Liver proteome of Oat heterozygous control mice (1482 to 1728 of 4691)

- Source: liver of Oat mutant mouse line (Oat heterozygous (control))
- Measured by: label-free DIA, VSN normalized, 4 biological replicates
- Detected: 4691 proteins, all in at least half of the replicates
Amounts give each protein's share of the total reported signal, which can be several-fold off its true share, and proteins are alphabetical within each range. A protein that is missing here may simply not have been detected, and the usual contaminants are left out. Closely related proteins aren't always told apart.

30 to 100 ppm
- A1cf APOBEC1 complementation factor
- Abcb7 Iron-sulfur clusters transporter ABCB7, mitochondrial
- Abcg2 Broad substrate specificity ATP-binding cassette transporter ABCG2
- Acacb Acetyl-CoA carboxylase 2
- Acot3 Acyl-coenzyme A thioesterase 3
- Actr1a Alpha-centractin
- Aimp1 Aminoacyl tRNA synthase complex-interacting multifunctional protein 1
- Aimp2 Aminoacyl tRNA synthase complex-interacting multifunctional protein 2
- Aldh1a1 Aldehyde dehydrogenase 1A1
- Aldoa Fructose-bisphosphate aldolase A
- Alg5 Dolichyl-phosphate beta-glucosyltransferase
- Ambp Protein AMBP
- Ap2a1 AP-2 complex subunit alpha-1
- Ap3b1 AP-3 complex subunit beta-1
- Api5 Apoptosis inhibitor 5
- Appl1 DCC-interacting protein 13-alpha
- Arfgap3 ADP-ribosylation factor GTPase-activating protein 3
- Arfgef1 Brefeldin A-inhibited guanine nucleotide-exchange protein 1
- Arhgdib Rho GDP-dissociation inhibitor 2
- Arpc3 Actin-related protein 2/3 complex subunit 3
- Atad1 Outer mitochondrial transmembrane helix translocase
- Atg3 Ubiquitin-like-conjugating enzyme ATG3
- Atp13a1 Endoplasmic reticulum transmembrane helix translocase
- Atp1b3 Sodium/potassium-transporting ATPase subunit beta-3
- Atp2b1 Plasma membrane calcium-transporting ATPase 1
- Atp6v1g1 V-type proton ATPase subunit G 1
- Atxn10 Ataxin-10
- C1qbp Complement component 1 Q subcomponent-binding protein, mitochondrial
- Casp6 Caspase-6
- Casp8 Caspase-8
- Ccar2 Cell cycle and apoptosis regulator protein 2
- Cd36 Platelet glycoprotein 4
- Cda Cytidine deaminase
- Cdc27 Cell division cycle protein 27 homolog
- Cdh1 Cadherin-1
- Cdk5rap3 CDK5 regulatory subunit-associated protein 3
- Clic4 Chloride intracellular channel protein 4
- Clint1 Clathrin interactor 1
- Cmas N-acylneuraminate cytidylyltransferase
- Copg2 Coatomer subunit gamma-2
- Cops2 COP9 signalosome complex subunit 2
- Cops4 COP9 signalosome complex subunit 4
- Coq6 Ubiquinone biosynthesis monooxygenase COQ6, mitochondrial
- Coro7 Coronin-7
- Cox7a2l Cytochrome c oxidase subunit 7A2-like, mitochondrial
- Crk Adapter molecule crk
- Csnk2b Casein kinase II subunit beta
- Csrp1 Cysteine and glycine-rich protein 1
- Cstb Cystatin-B
- Cstdc4 Cystatin domain-containing 4
- Ctsc Dipeptidyl peptidase 1
- Cyria CYFIP-related Rac1 interactor A
- Czib CXXC motif containing zinc binding protein
- Dab2 Disabled homolog 2
- Dazap1 DAZ-associated protein 1
- Ddx3y ATP-dependent RNA helicase DDX3Y
- Deptor DEP domain-containing mTOR-interacting protein
- Des Desmin
- Dis3 Exosome complex exonuclease RRP44
- Dnajc11 DnaJ homolog subfamily C member 11
- Drg1 Developmentally-regulated GTP-binding protein 1
- Dsg2 Desmoglein-2
- Dtnb Dystrobrevin beta
- Dync1i2 Cytoplasmic dynein 1 intermediate chain 2
- Dync1li1 Cytoplasmic dynein 1 light intermediate chain 1
- Ebp 3-beta-hydroxysteroid-Delta(8),Delta(7)-isomerase
- Eif2b4 Translation initiation factor eIF2B subunit delta
- Eif2s3x Eukaryotic translation initiation factor 2 subunit 3, X-linked
- Eif3j1 Eukaryotic translation initiation factor 3 subunit J-A
- Eif3k Eukaryotic translation initiation factor 3 subunit K
- Eif4a2 Eukaryotic initiation factor 4A-II
- Eif4e Eukaryotic translation initiation factor 4E
- Elob Elongin-B
- Eps15l1 Epidermal growth factor receptor substrate 15-like 1
- Ero1a ERO1-like protein alpha
- Faf2 FAS-associated factor 2
- Fam114a1 Protein Noxp20
- Fam98a Protein FAM98A
- Fcgrt IgG receptor FcRn large subunit p51
- Fhit Bis(5'-adenosyl)-triphosphatase
- Fkbp5 Peptidyl-prolyl cis-trans isomerase FKBP5
- Fmo4 Dimethylaniline monooxygenase [N-oxide-forming] 4
- Ftl1 Ferritin light chain 1
- Fxr1 RNA-binding protein FXR1
- Gchfr GTP cyclohydrolase 1 feedback regulatory protein
- Get3 ATPase GET3
- Gm20547 Predicted gene 20547
- Gmppb Mannose-1-phosphate guanylyltransferase catalytic subunit beta
- Gnai3 Guanine nucleotide-binding protein G(i) subunit alpha-3
- Golim4 Golgi integral membrane protein 4
- Gorasp2 Golgi reassembly-stacking protein 2
- Gpd1l Glycerol-3-phosphate dehydrogenase 1-like protein
- Gspt1 Eukaryotic peptide chain release factor GTP-binding subunit ERF3A
- Gstm3 Glutathione S-transferase Mu 3
- Gstm6 Glutathione S-transferase Mu 6
- Gstt3 Glutathione S-transferase theta-3
- Gtf2i General transcription factor II-I
- H2ax Histone H2AX
- Hexb Beta-hexosaminidase subunit beta
- Hist1h2aa Histone H2A
- Hm13 Signal peptide peptidase
- Hmox2 Heme oxygenase 2
- Hnrnph1 Heterogeneous nuclear ribonucleoprotein H
- Hnrnpul1 Heterogeneous nuclear ribonucleoprotein U-like protein 1
- Hrg Histidine-rich glycoprotein
- Hsd17b7 3-keto-steroid reductase/17-beta-hydroxysteroid dehydrogenase 7
- Huwe1 E3 ubiquitin-protein ligase HUWE1
- Igf2 Insulin-like growth factor 2
- Il6st Interleukin-6 receptor subunit beta
- Ipo5 Importin-5
- Itga1 Integrin alpha-1
- Itsn1 Intersectin-1
- Kdm1a Lysine-specific histone demethylase 1A
- Khdrbs1 KH domain-containing, RNA-binding, signal transduction-associated protein 1
- Lbr Delta(14)-sterol reductase LBR
- Ldhb L-lactate dehydrogenase B chain
- Lgals3bp Galectin-3-binding protein
- Lpgat1 Acyl-CoA:lysophosphatidylglycerol acyltransferase 1
- Lrrc47 Leucine-rich repeat-containing protein 47
- Man1a1 Mannosyl-oligosaccharide 1,2-alpha-mannosidase IA
- Mapk3 Mitogen-activated protein kinase 3
- Mcam Cell surface glycoprotein MUC18
- Mcat Malonyl-CoA-acyl carrier protein transacylase, mitochondrial
- Mcm3 DNA replication licensing factor MCM3
- Mcm4 DNA replication licensing factor MCM4
- Mcm6 DNA replication licensing factor MCM6
- Mesd LRP chaperone MESD
- Mrpl23 Large ribosomal subunit protein uL23m
- Mrps23 Small ribosomal subunit protein mS23
- Mrps27 Small ribosomal subunit protein mS27
- Mrps30 Large ribosomal subunit protein mL65
- Mrps5 Small ribosomal subunit protein uS5m
- Mtnd4 NADH-ubiquinone oxidoreductase chain 4
- Mtor Serine/threonine-protein kinase mTOR
- Mylk Myosin light chain kinase, smooth muscle
- Nans N-acetylneuraminate-9-phosphate synthase
- Ndufa3 NADH dehydrogenase [ubiquinone] 1 alpha subcomplex subunit 3
- Ndufa6 NADH dehydrogenase [ubiquinone] 1 alpha subcomplex subunit 6
- Niban1 Protein Niban 1
- Nme3 Nucleoside diphosphate kinase 3
- Nmt1 Glycylpeptide N-tetradecanoyltransferase 1
- Nop56 Nucleolar protein 56
- Nrdc Nardilysin
- Nt5c 5'(3')-deoxyribonucleotidase, cytosolic type
- Nudt7 Peroxisomal coenzyme A diphosphatase NUDT7
- Nup155 Nuclear pore complex protein Nup155
- Nup85 Nuclear pore complex protein Nup85
- Pacsin2 Protein kinase C and casein kinase substrate in neurons protein 2
- Pacsin3 Protein kinase C and casein kinase II substrate protein 3
- Pafah1b2 Platelet-activating factor acetylhydrolase IB subunit alpha2
- Pals2 Protein PALS2
- Pdap1 28 kDa heat- and acid-stable phosphoprotein
- Pdcd5 Programmed cell death protein 5
- Pex14 Peroxisomal membrane protein PEX14
- Pex5 Peroxisomal targeting signal 1 receptor
- Pex6 Peroxisomal ATPase PEX6
- Pfkfb1 6-phosphofructo-2-kinase/fructose-2,6-bisphosphatase 1
- Phgdh D-3-phosphoglycerate dehydrogenase
- Phyhd1 Phytanoyl-CoA dioxygenase domain-containing protein 1
- Pitpna Phosphatidylinositol transfer protein alpha isoform
- Pkp2 Plakophilin-2
- Plpbp Pyridoxal phosphate homeostasis protein
- Ppat Amidophosphoribosyltransferase
- Ppid Peptidyl-prolyl cis-trans isomerase D
- Ppox Protoporphyrinogen oxidase
- Ppp1ca Serine/threonine-protein phosphatase PP1-alpha catalytic subunit
- Ppp1cb Serine/threonine-protein phosphatase PP1-beta catalytic subunit
- Ppp2r5a Serine/threonine-protein phosphatase 2A 56 kDa regulatory subunit alpha isoform
- Ppp4r2 Serine/threonine-protein phosphatase 4 regulatory subunit 2
- Ppp6r3 Serine/threonine-protein phosphatase 6 regulatory subunit 3
- Prcp Lysosomal Pro-X carboxypeptidase
- Prg2 Bone marrow proteoglycan
- Prkar2a cAMP-dependent protein kinase type II-alpha regulatory subunit
- Psmd5 26S proteasome non-ATPase regulatory subunit 5
- Psmf1 Proteasome inhibitor PI31 subunit
- Puf60 Poly(U)-binding-splicing factor PUF60
- Rab11b Ras-related protein Rab-11B
- Rab5a Ras-related protein Rab-5A
- Raly RNA-binding protein Raly
- Rbbp7 Histone-binding protein RBBP7
- Rbm10 RNA-binding protein 10
- Rbm25 RNA-binding protein 25
- Rdh11 Retinol dehydrogenase 11
- Rnf20 E3 ubiquitin-protein ligase BRE1A
- Rnpep Aminopeptidase B
- Rpl22l1 Ribosomal protein eL22-like 1
- Rpl34 Large ribosomal subunit protein eL34
- Rpl37a Large ribosomal subunit protein eL43
- Rsl1d1 Ribosomal L1 domain-containing protein 1
- Samhd1 Deoxynucleoside triphosphate triphosphohydrolase SAMHD1
- Scamp3 Secretory carrier-associated membrane protein 3
- Scpep1 Retinoid-inducible serine carboxypeptidase
- Sec24d Sec24-related gene family, member D (S. cerevisiae)
- Selenoo Protein adenylyltransferase SelO, mitochondrial
- Serpina3n Serine protease inhibitor A3N
- Serpind1 Heparin cofactor 2
- Sf3a3 Splicing factor 3A subunit 3
- Sirt5 NAD-dependent protein deacylase sirtuin-5, mitochondrial
- Slc1a4 Neutral amino acid transporter A
- Slc25a42 Mitochondrial coenzyme A transporter SLC25A42
- Slc6a12 Sodium- and chloride-dependent betaine transporter
- Smarca5 SWI/SNF-related matrix-associated actin-dependent regulator of chromatin subfamily A member 5
- Smc1a Structural maintenance of chromosomes protein 1A
- Snap23 Synaptosomal-associated protein 23
- Snrpa1 U2 small nuclear ribonucleoprotein A'
- Snrpb Small nuclear ribonucleoprotein-associated protein B
- Sntb1 Beta-1-syntrophin
- Snx1 Sorting nexin-1
- Snx9 Sorting nexin-9
- Sri Sorcin
- Srsf11 Serine/arginine-rich-splicing factor 11
- Stfa1 Stefin-1
- Stxbp3 Syntaxin-binding protein 3
- Sult1c2 Sulfotransferase 1C2
- Sult2a8 Sulfotransferase 2A8
- Supt5h Transcription elongation factor SPT5
- Surf1 Surfeit locus protein 1
- Taco1 Translational activator of cytochrome c oxidase 1
- Timm17b Mitochondrial import inner membrane translocase subunit Tim17-B
- Tjp2 Tight junction protein 2
- Tlcd4 TLC domain-containing protein 4
- Tm7sf2 Delta(14)-sterol reductase TM7SF2
- Tm9sf3 Transmembrane 9 superfamily member 3
- Tmed5 Transmembrane emp24 domain-containing protein 5
- Tmed7 Transmembrane p24-trafficking protein 7
- Tmem135 Transmembrane protein 135
- Tmx2 Thioredoxin-related transmembrane protein 2
- Top2a DNA topoisomerase 2-alpha
- Tram1 Translocating chain-associated membrane protein 1
- Tsn Translin
- Uap1l1 UDP-N-acetylhexosamine pyrophosphorylase-like protein 1
- Uchl3 Ubiquitin carboxyl-terminal hydrolase isozyme L3
- Ugt2a3 UDP-glucuronosyltransferase 2A3
- Ugt2b35 UDP-glucuronosyltransferase
- Urad 2-oxo-4-hydroxy-4-carboxy-5-ureidoimidazoline decarboxylase
- Usp15 Ubiquitin carboxyl-terminal hydrolase 15
- Usp47 Ubiquitin carboxyl-terminal hydrolase 47
- Vac14 Protein VAC14 homolog
- Vapa Vesicle-associated membrane protein-associated protein A
- Vat1 Synaptic vesicle membrane protein VAT-1 homolog
- Vnn1 Pantetheinase
- Vps29 Vacuolar protein sorting-associated protein 29
- Wdr12 Ribosome biogenesis protein WDR12
- Wdr77 Methylosome protein WDR77
- Xdh Xanthine dehydrogenase/oxidase
- Zc3hav1 Zinc finger CCCH-type antiviral protein 1
- Zmpste24 CAAX prenyl protease 1 homolog